# Aedes aegypti 5572651 – Eukaryotic initiation factor 4E binding protein

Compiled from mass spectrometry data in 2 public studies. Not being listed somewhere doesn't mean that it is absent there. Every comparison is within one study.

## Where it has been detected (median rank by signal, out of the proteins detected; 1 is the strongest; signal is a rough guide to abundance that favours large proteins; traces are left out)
  Aag-2 cells (Aedes aegypti with Chikungunya virus) — no. 200 of 1300 (1 study)
  Aag-2 cells — no. 260 of 1400 (1 study)
  midgut — no. 940 of 2900 (1 study)